Title: P2RY10 Putative P2Y purinoceptor 10 in Homo sapiens

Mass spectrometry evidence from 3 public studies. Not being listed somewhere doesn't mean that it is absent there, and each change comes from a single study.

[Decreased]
EBV infection (2 days) vs uninfected — primary B cells isolated from human peripheral blood and cultured — 2.6-fold (n=3)
EBV infection (4 days) vs uninfected — primary B cells isolated from human peripheral blood and cultured — 2.9-fold (n=3)
EBV infection (7 days) vs uninfected — primary B cells isolated from human peripheral blood and cultured — 3.1-fold (n=3)
EBV infection (14 days) vs uninfected — primary B cells isolated from human peripheral blood and cultured — 3.1-fold (n=3)
EBV infection (28 days) vs uninfected — primary B cells isolated from human peripheral blood and cultured — 2.2-fold (n=3)

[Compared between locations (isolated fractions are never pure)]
membrane/organelle fraction vs cytosol, resting cells — Homo sapiens CD4+ T cells — 2-fold higher (n=3)
RS4;11 B-ALL cells vs EBV B lymphoblastoid cells — Homo sapiens cell surface — quantified only in EBV B cells (n=3)